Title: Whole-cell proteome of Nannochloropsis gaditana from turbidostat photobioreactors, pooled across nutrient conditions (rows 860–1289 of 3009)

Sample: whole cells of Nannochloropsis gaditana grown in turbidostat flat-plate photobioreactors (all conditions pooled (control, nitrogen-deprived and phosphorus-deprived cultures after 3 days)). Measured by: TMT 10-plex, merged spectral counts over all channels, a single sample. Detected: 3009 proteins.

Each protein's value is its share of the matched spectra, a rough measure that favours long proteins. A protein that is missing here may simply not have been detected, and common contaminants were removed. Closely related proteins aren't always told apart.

Aldose 1 (Naga_100023g48): 0.031%; Xylose isomerase (Naga_100041g45): 0.031%; Light-harvesting protein (NGA_0685300): 0.031%; Alpha beta hydrolase fold protein (NGA_0358600): 0.031%; G8 domain-containing protein (Naga_100358g2): 0.031%; Amp-dependent synthetase and ligase (Naga_100047g8): 0.031%; Phosphotransferase system, enzyme I, PtsI (PTSI): 0.031%; Peroxiredoxin q (NGA_0556800): 0.031%; Pap fibrillin family protein (NGA_0174101): 0.031%; Putative lactoylglutathione chloroplast-like protein (Naga_100196g14): 0.031%; Gtp cyclohydrolase ii (Naga_100250g5): 0.031%; Uncharacterized protein (Naga_100808g2): 0.031%; Oxidoreductase (Naga_100009g86): 0.031%; Uncharacterized protein (Naga_100031g41): 0.031%; Orotidine-5-monophosphate decarboxylase and orotate phosphoribosyl (Naga_100046g33): 0.031%; Sec1-like family protein (Naga_100036g38): 0.031%; Pstvd rna-biding virp1 (Naga_100006g12): 0.031%; Set domain-containing protein (NGATSA_3002200): 0.031%; Threonyl-tRNA synthetase (TARS): 0.031%; Uncharacterized protein (NGA_0428310): 0.031%; Nadh:ubiquinone oxidoreductase complex i intermediate-associated protein 30 (NGA_0130700): 0.031%; Eukaryotic translation initiation factor 3 subunit I (Naga_100012g34): 0.031%; Mannosyl-oligosaccharide glucosidase isoform 1 (Naga_100021g40): 0.031%; Uncharacterized protein (Naga_101527g3): 0.031%; Glutaredoxin 2 (Naga_100004g79): 0.031%; Eukaryotic translation initiation factor 3 subunit l (eIF3l): 0.031%; Zz-type zinc finger-containing protein (Naga_100044g19): 0.031%; RuvB-like helicase (NGATSA_3023700): 0.029%; Amidohydrolase 2 (Naga_100001g186): 0.029%.
Conserved tpr domain protein (NGATSA_3041900): 0.029%; Splicing factor 3b subunit 1 (Naga_100027g56): 0.029%; DNA-directed RNA polymerase subunit beta (rpoB): 0.029%; Uncharacterized protein (Naga_100081g21): 0.029%; Clavaminate synthase-like protein (Naga_100010g48): 0.029%; Transcription initiation factor subunit taf1 (Naga_100018g52): 0.029%; Eukaryotic translation initiation factor 2 subunit 3 (Naga_100056g37): 0.029%; Uncharacterized protein (NGA_0031802): 0.029%; Ornithine aminotransferase (Naga_100419g4): 0.029%; Uncharacterized protein (Naga_101131g1): 0.029%; Polyprenyl synthetase (SPPS): 0.029%; 40S ribosomal protein S21 (Naga_100050g5): 0.029%; Eukaryotic translation initiation factor 2 subunit alpha (Naga_100087g4): 0.029%; Cystathionine gamma-lyase (Naga_100002g102): 0.029%; Signal transduction histidine kinase, core (PDK1): 0.029%; Nicotinate-nucleotide pyrophosphorylase (Carboxylating) (NADC): 0.029%; Nucleoside diphosphate kinase (NDK): 0.029%; Wos2 protein (NGA_0073700): 0.029%; Ribosomal protein L37 (RP-L37E): 0.029%; NADH dehydrogenase subunit 9 (nd9): 0.029%; Sigma 54 modulation protein ribosomal protein s30ea (rps22): 0.029%; Malate synthase (Naga_100102g16): 0.029%; Signal recognition particle-docking protein FtsY (PFtsY): 0.029%; Galactokinase (NGATSA_3010400): 0.029%; Gamma-tocopherol methyltransferase (TMT): 0.029%; 3'(2'),5'-bisphosphate nucleotidase 1 (Naga_100009g49): 0.029%; Uncharacterized protein (NGATSA_3018000): 0.029%; Carbonate dehydratase (Naga_100153g3): 0.029%; Ribosomal protein l15 (Naga_100095g3): 0.029%.
Methylenetetrahydrofolate reductase (Naga_100020g75): 0.029%; Thioredoxin-dependent peroxide reductase (PRX2): 0.029%; Amine oxidase (Naga_100097g5): 0.029%; Nadh-cytochrome b5 reductase 2 (Naga_100001g27): 0.029%; Glutaredoxin type i (Naga_100246g3): 0.029%; Atp synthase gamma subunit (AtpC): 0.029%; Cold-inducible rna-binding protein (Naga_100084g12): 0.029%; Protein phosphatase 1a isoform 2 (Naga_100309g4): 0.029%; Thioredoxin m (Naga_100010g21): 0.029%; p-type atpase (Naga_100223g1): 0.029%; 66 kDa stress protein (Naga_100003g60): 0.029%; Glutaredoxin (Naga_100006g34): 0.029%; Serine/threonine-protein phosphatase (NGA_0353600): 0.029%; 26s protease regulatory subunit 6a-a (Naga_100003g61): 0.029%; Mitochondrial carrier (Naga_100001g155): 0.029%; 60s ribosomal protein l44 (Naga_100005g5): 0.029%; Cellulose synthase (Naga_100079g22): 0.029%; Ornithine carbamoyltransferase (NGATSA_2022000): 0.029%; Peroxisomal-coenzyme a synthetase (NGATSA_3047400): 0.029%; Resistance to phytophthora 1 protein (Naga_100087g6): 0.029%; Uncharacterized protein (Naga_100030g8): 0.029%; Ribose-phosphate pyrophosphokinase (Naga_100250g4): 0.029%; Beta-ig-h3 fasciclin (Naga_100967g1): 0.029%; Plastidic atp adp transporter (Naga_100029g32): 0.029%; Glutathione peroxidase (Naga_100024g56): 0.029%; 26s proteasome non-atpase regulatory subunit 11 (Naga_100127g9): 0.029%; Uncharacterized protein (Naga_100057g32): 0.029%; H/ACA ribonucleoprotein complex subunit 4 (DKC1): 0.029%; Gamma-butyrobetaine dioxygenase (NGA_0602100): 0.029%.
Oxidoreductase domain protein (Naga_101197g1): 0.029%; Ran-binding protein 1 (NGATSA_3008200): 0.029%; Acyl-CoA oxidase (ACOX): 0.029%; Rab18-family small gtpase (NGA_0168102): 0.027%; Uncharacterized protein (Naga_100056g10): 0.027%; ATP-dependent Clp protease proteolytic subunit (clpP): 0.027%; 50S ribosomal protein L16, chloroplastic (rpl16): 0.027%; Lactoylglutathione lyase (NGA_0496500): 0.027%; Uncharacterized protein (Naga_100052g19): 0.027%; Uroporphyrinogen decarboxylase (uroD): 0.027%; Putative thiol-disulfide oxidoreductase DCC (Naga_100099g6): 0.027%; Major facilitator superfamily domain, general substrate transporter (Naga_100324g2): 0.027%; Uncharacterized protein (Naga_100001g99): 0.027%; Heme steroid binding domain-containing (Naga_100050g19): 0.027%; Uncharacterized protein (Naga_100015g58): 0.027%; Glycosyl hydrolase family 43, five-bladed beta-propellor domain protein (Naga_100001g203): 0.027%; Pentapeptide repeat-containing protein (Naga_101462g2): 0.027%; Uncharacterized protein (Naga_100027g11): 0.027%; Solute carrier family 25 (Mitochondrial carrier citrate transporter) member 1 (Naga_100001g193): 0.027%; Myo-inositol 2-dehydrogenase (Naga_100011g17): 0.027%; Putative fkbp-type peptidyl-prolyl cis-trans isomerase chloroplastic-like protein (Naga_100033g36): 0.027%; Glycoside (NGA_0368700): 0.027%; Carboxyl-terminal processing protease (NGA_0234000): 0.027%; Thioredoxin (Naga_100092g15): 0.027%; DUF4168 domain-containing protein (Naga_100763g3): 0.027%; Fkbp-type peptidyl-prolyl cis-trans isomerase (Naga_100182g5): 0.027%; Nascent polypeptide-associated complex subunit alpha (Naga_101149g1): 0.027%; Heat shock protein 101 (Naga_100881g1): 0.027%; Mitochondrial carrier (Naga_100029g23): 0.027%.
Heme utilization protein (NGATSA_3025300): 0.027%; Uncharacterized protein (NGA_0428900): 0.027%; Rab1 family protein (Rab1A): 0.027%; 30S ribosomal protein S10, chloroplastic (rps10): 0.027%; Uncharacterized protein (Naga_100089g2): 0.027%; DeoxyUTP pyrophosphatase, dUTPase subfamily (Naga_100350g4): 0.027%; Enhancer of mrna-decapping protein 4 (Naga_100186g5): 0.027%; Mitochondrial 28s ribosomal s29-like protein (Naga_100392g1): 0.027%; Uncharacterized protein (Naga_100267g3): 0.027%; Conserved uncarachetized protein (Naga_100063g26): 0.027%; Pentatricopeptide repeat-containing protein (NGATSA_3002500): 0.027%; Glycerol-3-phosphate dehydrogenase (Naga_100430g2): 0.027%; NADH dehydrogenase (Ubiquinone) 1 alpha subcomplex 2 (NDUFA2): 0.027%; Pentapeptide repeat protein (Naga_100086g16): 0.027%; 50S ribosomal protein L27, chloroplastic (rpl27): 0.027%; Lipolytic protein g-d-s-l family (Naga_100343g2): 0.027%; 1, 4-beta cellobiohydrolase (Naga_100493g1): 0.027%; Beta-1,3-glucan-binding protein (gp40-2): 0.027%; Chromatin target of PRMT1 protein C-terminal domain-containing protein (Naga_100576g3): 0.027%; Uncharacterized protein (Naga_100714g2): 0.027%; Ubiquitin conjugating enzyme (Naga_100007g100): 0.027%; Uncharacterized protein (Naga_100003g49): 0.027%; Solute carrier family member 36 (Naga_100001g68): 0.027%; PsbQ-like domain protein (Naga_100069g2): 0.027%; Rnase l inhibitor-like protein (Naga_100202g8): 0.027%; Protein phosphatase 2c (Naga_100185g8): 0.027%; Rossmann-fold nad-binding domain-containing protein (Naga_100008g85): 0.027%; ATPase, AAA-type, core (Naga_100116g4): 0.027%; Phosphomannomutase (Naga_100096g21): 0.027%.
Peptidase s41 (Naga_100191g3): 0.027%; Abc transporter g family member 7 (Naga_100149g4): 0.027%; Pheophorbide a oxygenase (PAO2): 0.027%; 60 kDa chaperonin, chloroplastic (groEL): 0.027%; Splicing factor, arginine/serine-rich 1/9 (NGATSA_3026900): 0.027%; dTDP-glucose 4,6-dehydratase (RFBB): 0.027%; Beta-ketoacyl-CoA thiolase (KCT1): 0.027%; Fmu domain-containing protein (Naga_100316g2): 0.027%; Phosphoethanolamine n-methyltransferase (NGA_0675600): 0.027%; Uncharacterized protein (Naga_100104g8): 0.027%; 50s ribosomal protein l28 (Naga_100115g6): 0.027%; Eribonuclease p (Naga_100142g1): 0.027%; 6,7-dimethyl-8-ribityllumazine synthase (Naga_100004g9): 0.027%; FACT complex subunit (Naga_100026g25): 0.027%; Uncharacterized protein (Naga_100911g3): 0.025%; 30S ribosomal protein S17, chloroplastic (rps17): 0.025%; Aureochrome1-like protein (AUR2): 0.025%; DUF4412 domain-containing protein (Naga_100198g8): 0.025%; Peptidase (Naga_100189g11): 0.025%; Rna-binding musashi 2-like protein (Naga_100051g1): 0.025%; Phosphoribosylaminoimidazole-succinocarboxamide synthase (Naga_101421g1): 0.025%; Cellulase 2 (Naga_100041g8): 0.025%; Small ubiquitin-like modifier (Naga_100083g7): 0.025%; Protein kinase, ATP binding site (Naga_100005g31): 0.025%; Late embryogenesis abundant protein LEA-2 subgroup domain-containing protein (Naga_100012g8): 0.025%; Rna binding s1 (Naga_100253g9): 0.025%; Cathepsin b (Naga_100022g13): 0.025%; Acyltransferase 3 (Naga_100434g3): 0.025%; Mitochondrial 3-hydroxyisobutyryl (Naga_100066g18): 0.025%.
Uncharacterized protein (Naga_100207g1): 0.025%; Riboflavin synthase-like beta-barrel (Naga_100218g3): 0.025%; Uncharacterized protein (Naga_100001g92): 0.025%; Phospholipid-transporting ATPase (Naga_100023g23): 0.025%; Spermidine synthase (Naga_100006g94): 0.025%; Thylakoid membrane protein (Naga_100029g26): 0.025%; Nucleoside diphosphate kinase a (Naga_100007g91): 0.025%; Glutaredoxin-like protein (Naga_100209g2): 0.025%; Large subunit ribosomal protein L35e (RP-L35E): 0.025%; Uncharacterized protein (NGA_0248000): 0.025%; Carboxyl-terminal protease (Naga_100046g14): 0.025%; Apolipoprotein/apolipophorin (Naga_100047g2): 0.025%; Proteasome subunit beta type (Naga_100186g6): 0.025%; Diaminopimelate decarboxylase (Naga_100007g92): 0.025%; Uncharacterized protein (Naga_100207g2): 0.025%; 3-dehydroquinate synthase (Naga_100424g3): 0.025%; Uncharacterized protein (Naga_101529g1): 0.025%; Atp synthase subunit epsilon (Naga_100477g3): 0.025%; Uncharacterized protein (Naga_100005g93): 0.025%; Ribulose--bisphosphate carboxylase oxygenase small subunit n-methyltransferase i (Naga_100644g2): 0.025%; Ubiquitin-conjugating enzyme (Naga_100048g18): 0.025%; Monogalactosyldiacylglycerol synthase (Naga_100092g5): 0.025%; Ferredoxin (Naga_100004g135): 0.025%; Lactoylglutathione lyase (Naga_100597g2): 0.025%; Calcium binding protein 39 (Naga_100011g34): 0.025%; Uncharacterized protein (Naga_100011g69): 0.025%; Histone-lysine N-methyltransferase, H3 lysine-79 specific (NGA_2114600): 0.025%; Uncharacterized protein (NGA_0231800): 0.025%; Sulfite oxidase (NGATSA_3007400): 0.025%.
Sec1 family domain containing 1 (Naga_100020g34): 0.025%; Succinate fumarate mitochondrial transporter (Naga_100025g13): 0.025%; Aldo keto reductase family protein (Naga_100026g50): 0.025%; Arsenical pump ATPase, ArsA/Get3 (Naga_100003g182): 0.025%; Uncharacterized protein (Naga_100076g8): 0.025%; EF-Hand 1, calcium-binding site (Naga_100070g21): 0.025%; Farnesyl pyrophosphate synthase (FPPS): 0.025%; Vesicle-fusing ATPase (Naga_100019g25): 0.025%; 26s proteasome non-atpase regulatory subunit 13 (Naga_100214g13): 0.025%; Mannitol dehydrogenase N-terminal domain-containing protein (Naga_100008g47): 0.025%; Mannitol 1-phosphate dehydrogenase (Naga_100098g21): 0.025%; Prolyl-trna synthetase (Naga_100042g42): 0.025%; Uncharacterized protein (Naga_100118g23): 0.025%; Homodimeric type (Naga_100067g8): 0.025%; Choline dehydrogenase (NGA_0429100): 0.025%; Short-chain dehydrogenase reductase sdr (NGA_0701800): 0.025%; Ras-related protein Rab-5C (RAB5C): 0.025%; Ubiquitin carboxyl-terminal hydrolase (Naga_100016g49): 0.025%; Uncharacterized protein (Naga_100027g39): 0.025%; Ef-hand domain-containing protein (mcfO): 0.025%; Eukaryotic peptide chain release factor subunit 1 (eRF1): 0.025%; Uncharacterized protein (Naga_100004g28): 0.025%; Atlastin-like protein (Naga_100014g4): 0.025%; Uncharacterized protein (Naga_100194g12): 0.025%; Peptidyl-prolyl cis-trans isomerase (Naga_100008g32): 0.025%; Indole-3-glycerol phosphate synthase (Naga_100205g4): 0.025%; Cell division cycle 5-like protein (Naga_100007g5): 0.025%; Chaperone protein (Naga_100047g4): 0.025%; C14-demethylase / sterol 14-demethylase (CYP51): 0.025%.
Short-chain dehydrogenase reductase sdr (NGA_0170400): 0.025%; Protein cbby (Naga_100321g6): 0.025%; Defective in cullin neddylation protein (NGATSA_3020600): 0.025%; Tripeptidyl-peptidase 2 (Naga_100004g44): 0.025%; 60s ribosomal protein l31 (Naga_101201g2): 0.025%; Uncharacterized protein (NGA_0024902): 0.025%; ATP-dependent Clp protease proteolytic subunit (CLP): 0.025%; Short-chain dehydrogenase (Naga_100704g2): 0.023%; Acetyl-coenzyme A synthetase (NGATSA_3002000): 0.023%; 2-hydroxy-3-oxopropionate reductase (Naga_100039g13): 0.023%; indole-3-glycerol-phosphate synthase (Naga_100109g9): 0.023%; Proteasome subunit alpha type (PSMA3): 0.023%; Thioredoxin reductase (NADPH) (NGATSA_3006400): 0.023%; Eukaryotic translation initiation factor 4b (NGATSA_2010800): 0.023%; Thiamine biosynthesis ThiG (NGATSA_2046800): 0.023%; Peroxin-1 (PEX1): 0.023%; NADH dehydrogenase (NDH): 0.023%; DNA gyrase subunit B (TOP4B): 0.023%; Endoglucanase (Naga_100014g5): 0.023%; DUF1995 domain-containing protein (Naga_100036g3): 0.023%; Heparanase-like protein 3 (Naga_100068g13): 0.023%; Guanine deaminase (Naga_100022g41): 0.023%; ADP-ribosylation/Crystallin J1 (Naga_100077g6): 0.023%; Methylthioribose-1-phosphate isomerase (MTNA): 0.023%; Assembly protein (NGA_0674500): 0.023%; Bifunctional protein (NGATSA_3010000): 0.023%; 3-hydroxybutyrate dehydrogenase (BDH): 0.023%; 1,2-dihydroxy-3-keto-5-methylthiopentene dioxygenase (MTND): 0.023%; Enyol-CoA hydratase (ECH): 0.023%.
Adipocyte plasma membrane-associated (NGA_0486300): 0.023%; Protein fucoxanthin chlorophyll a c protein (NGA_0701000): 0.023%; Formate nitrite transporter (Naga_100100g7): 0.023%; Protease (NGA_0606000): 0.023%; Uncharacterized protein (NGA_0631100): 0.023%; Translation elongation factor tu (Naga_101021g1): 0.023%; Caax prenyl protease 1 (Naga_100001g207): 0.023%; Bifunctional aspartokinase i homoserine dehydrogenase i (AK): 0.023%; Anthranilate synthase (Naga_100014g9): 0.023%; Amp-binding enzyme (Naga_100013g47): 0.023%; Soluble pyridine nucleotide transhydrogenase (Naga_100100g18): 0.023%; Aminotransferase class i and ii (Naga_100126g2): 0.023%; Fad-dependent oxidoreductase (Naga_100039g19): 0.023%; NAD(P)-binding domain-containing protein (Naga_100041g26): 0.023%; Harpin binding protein 1 (NGA_0463700): 0.023%; Mesoderm development candidate 2 (Naga_100136g15): 0.023%; L-ascorbate peroxidase (Naga_101473g1): 0.023%; Uncharacterized protein (Naga_100077g10): 0.023%; Uncharacterized protein (NGA_0414800): 0.023%; RNA binding protein (Naga_100341g2): 0.023%; Glycylpeptide N-tetradecanoyltransferase (Naga_100004g141): 0.023%; Ectonucleoside triphosphate diphosphohydrolase 4 (Naga_100007g55): 0.023%; 26s proteasome non-atpase regulatory subunit rpn12a (Naga_100004g46): 0.023%; Na+/H+ antiporter (Naga_100001g132): 0.023%; Serine/threonine-protein phosphatase (Naga_100191g17): 0.023%; CGL160/ATPI domain-containing protein (Naga_100566g1): 0.023%; RNA helicase (Naga_100837g1): 0.023%; 30S ribosomal protein S8, chloroplastic (rps8): 0.023%; Kelch repeat protein (NGA_0695900): 0.023%.
Glutathione peroxidase (GPX): 0.023%; Pumilio RNA-binding repeat containing protein (Naga_101027g1): 0.023%; 40s ribosomal protein s15 (Naga_100023g32): 0.023%; Uncharacterized protein (NGA_0727200): 0.023%; Acyl-synthetase family member mitochondrial (Naga_100025g40): 0.023%; Uncharacterized protein (Naga_100426g4): 0.023%; Abc transporter family protein (Naga_100019g35): 0.023%; Chaperonin cpn60 tcp-1 (Naga_100453g5): 0.023%; Glutamyl-tRNA(Gln) amidotransferase subunit B, mitochondrial (gatB): 0.023%; Kinetochore protein spc25 (Naga_100002g132): 0.023%; Amine oxidase (Naga_100072g1): 0.023%; Bromodomain containing protein (NGA_2109700): 0.023%; Valyl-tRNA synthetase (NGATSA_3008000): 0.023%; Uncharacterized protein (Naga_100520g2): 0.023%; Glutamate synthase (Naga_101061g3): 0.023%; Glycosyl bnr protein (NGA_0713800): 0.023%; Rab7 family gtpase (Naga_100051g22): 0.023%; Uncharacterized protein (Naga_100185g3): 0.023%; Cytochrome b5 (Naga_100004g31): 0.023%; Glycoprotein fp21 (Naga_100005g56): 0.023%; Uncharacterized protein (Naga_100082g21): 0.023%; Uncharacterized protein (Naga_100469g5): 0.023%; Uncharacterized protein (Naga_101597g1): 0.023%; Receptor expression-enhancing protein 6 (Naga_100023g7): 0.023%; Cu/Zn superoxide dismutase (SODC): 0.023%; Light harvesting complex protein (NGA_0645400): 0.023%; Uncharacterized protein (Naga_100104g9): 0.023%; Methionine aminopeptidase 2 (Naga_100004g92): 0.023%; Vacuolar atpase subunit dva41 (Naga_100031g1): 0.023%.
Methyltransferase type 11 (Naga_100810g2): 0.023%; Prolyl endopeptidase (Naga_100093g9): 0.023%; Prolyl 4-hydroxylase, alpha subunit (Naga_100021g38): 0.023%; Mitochondrial tricarboxylate transport protein (Naga_100257g7): 0.023%; Uncharacterized protein (Naga_100003g147): 0.023%; Glutamyl-tRNA(Gln) amidotransferase subunit A, mitochondrial (Naga_100145g14): 0.023%; Atp-dependent rna helicase uap56 (Naga_100928g1): 0.023%; Uncharacterized protein (NGATSA_2051900): 0.021%; Nadh ubiquinone oxidoreductase b22-like subunit (Naga_100133g10): 0.021%; Aldo keto reductase (Naga_100133g20): 0.021%; Rubisco LS methyltransferase, substrate-binding domain protein (Naga_100013g90): 0.021%; Pre-mRNA-splicing factor SYF1 (SYF1): 0.021%; Mapeg family protein (Naga_100002g28): 0.021%; Hydroxyacyl-coenzyme a mitochondrial (Naga_100078g17): 0.021%; Aldo keto reductase (Naga_100137g16): 0.021%; RNA helicase, DEAD-box type (Naga_100058g19): 0.021%; Uncharacterized protein (Naga_100618g2): 0.021%; Retinoblastoma binding protein 4 (Naga_100307g2): 0.021%; Amino acid transporter, transmembrane (Naga_100126g24): 0.021%; alpha-1,2-Mannosidase (Naga_100011g24): 0.021%; Tripeptidyl peptidase ii (Naga_100004g45): 0.021%; Cytochrome b6-f complex subunit 4 (petD): 0.021%; Vacuolar protein-sorting-associated protein 4 (NGATSA_3016600): 0.021%; Suppressor of g2 allele of skp1 (Naga_100120g12): 0.021%; MaoC-like domain-containing protein (Naga_100034g21): 0.021%; Cathepsin a (Naga_100005g13): 0.021%; Eukaryotic translation initiation factor 3 subunit F (EIF3f): 0.021%; Dihydrodipicolinate reductase (Naga_100225g7): 0.021%; histidine--tRNA ligase (Naga_100046g1): 0.021%.
Uncharacterized protein (Naga_100577g2): 0.021%; Neuraminidase (Naga_100045g1): 0.021%; Short-chain dehydrogenase reductase sdr (NGA_2078300): 0.021%; DUF1995 domain-containing protein (Naga_100165g14): 0.021%; Fg-gap repeat domain protein (Naga_100415g4): 0.021%; Cytochrome b-c1 complex subunit Rieske, mitochondrial (Naga_100021g47): 0.021%; Dihydrolipoamide succinyltransferase (Naga_100165g9): 0.021%; Short-chain dehydrogenase reductase sdr (Naga_101394g1): 0.021%; Proteasome subunit beta type (Naga_100043g25): 0.021%; Structural maintenance of chromosomes protein (Naga_100012g6): 0.021%; Eukaryotic translation initiation factor (EIF2beta): 0.021%; Beta tubulin (Naga_102953g1): 0.021%; Uncharacterized protein (Naga_100159g10): 0.021%; Pentatricopeptide repeat containing protein (Naga_100004g6): 0.021%; Metallopeptidase, catalytic domain protein (Naga_100113g4): 0.021%; Serine palmitoyltransferase (NGA_0721800): 0.021%; DNA/RNA helicase, DEAD/DEAH box type (Naga_100002g14): 0.021%; Myo-inositol monophosphatase 1 (IMP): 0.021%; Tyrosine--tRNA ligase (Naga_100011g15): 0.021%; Trehalose-phosphate synthase (Naga_100081g15): 0.021%; Uncharacterized protein (Naga_100623g1): 0.021%; NAD(P)-binding domain protein (Naga_100014g48): 0.021%; Eukaryotic translation initiation factor 3 subunit M (Naga_100005g55): 0.021%; Histidinol-phosphate aminotransferase (Naga_100015g62): 0.021%; Enolase-phosphatase E1 (Naga_100401g1): 0.021%; Multidrug resistance-associated protein 4 (Naga_100088g10): 0.021%; Uncharacterized protein (Naga_100063g15): 0.021%; Uncharacterized protein (Naga_100150g8): 0.021%; Adhesion regulating molecule 1 (Naga_100136g5): 0.021%.
Pentatricopeptide repeat containing protein (Naga_100010g104): 0.021%; Uncharacterized protein (Naga_100592g2): 0.021%; Coatomer subunit epsilon (NGA_0120800): 0.021%; Glycosyl group 2 family protein (NGATSA_2030500): 0.021%; D-isomer specific 2-hydroxyacid dehydrogenase (NGATSA_3009100): 0.021%; Quinoprotein amine dehydrogenase, beta chain (Naga_100370g6): 0.021%; Peptidase aspartic (Naga_100892g2): 0.021%; Uncharacterized protein (Naga_100177g12): 0.021%; Dienoyl-reductase (Naga_100084g20): 0.021%; Uba ts-n domain containing protein (Naga_100187g11): 0.021%; Glycine oxidase (Naga_100028g21): 0.021%; NAD(P)-binding domain protein (DVR): 0.021%; Phosphoprotein phosphatase a (Naga_100014g70): 0.021%; Photosystem II PsbP, oxygen evolving complex (psbP): 0.021%; Inorganic pyrophosphatase (NGATSA_3012500): 0.021%; Histone family protein dna-binding protein (Naga_100025g36): 0.021%; 30S ribosomal protein S6, chloroplastic (rps6): 0.021%; Nudix hydrolase 6-like protein (Naga_100248g4): 0.021%; Endoribonuclease l-psp (Naga_100594g2): 0.021%; Ubiquitin (Naga_101431g2): 0.021%; Sedoheptulose-bisphosphatase (NGA_0445900): 0.021%; Tryptophanyl-tRNA synthetase (WARS): 0.021%; Lysine--tRNA ligase (Naga_100024g62): 0.021%; Methionyl-trna (Naga_100017g70): 0.021%; UDPglucose pyrophosphorylase (Naga_100003g178): 0.021%; Coatomer copii (Naga_100037g10): 0.021%; Nascent polypeptide-associated complex subunit beta (Naga_100017g54): 0.021%; Glutaredoxin 3 (Naga_100035g19): 0.021%; Uncharacterized protein (Naga_100004g7): 0.021%.
Aspartyl aminopeptidase (Naga_100236g6): 0.021%; Nuclear cap-binding protein subunit 1 (Naga_100100g3): 0.021%; Ubiquitin carboxyl-terminal (Naga_100086g18): 0.021%; Signal recognition particle subunit SRP54 (NGATSA_3010800): 0.021%; Aldo keto reductase (NGA_0390600): 0.021%; Smu-1 suppressor of mec-8 and unc-52-like protein (NGA_0692800): 0.021%; Uncharacterized protein (Naga_100036g23): 0.021%; S-adenosylmethionine mitochondrial carrier protein (Naga_100279g7): 0.021%; Adp-ribosylation factor gtpase-activating protein agd8 (Naga_100176g3): 0.021%; Atp-dependent zinc metalloprotease ftsh mitochondrial-like protein (Naga_100015g28): 0.021%; Haloacid dehalogenase-like hydrolase domain containing 3 (Naga_100013g7): 0.021%; Carboxypeptidase (Naga_100002g136): 0.021%; Sulfotransferase (Naga_100058g18): 0.021%; Membrane-associated 30 kDa protein (Naga_100064g8): 0.021%; Vamp-like protein ykt62 (SNR10): 0.021%; Shikimate kinase (Naga_100108g2): 0.021%; Beta-lactamase/transpeptidase-like protein (Naga_100011g50): 0.021%; Uncharacterized protein (NGA_0501300): 0.019%; Abc transporter g family member 29 (Naga_100010g101): 0.019%; Translocation protein SEC62 (NGATSA_3004700): 0.019%; Ctf2a like oxidoreductase (NGATSA_2033810): 0.019%; Uncharacterized protein (NGA_0139600): 0.019%; Arsenate reductase (Naga_100312g9): 0.019%; Uncharacterized protein (NGA_0273602): 0.019%.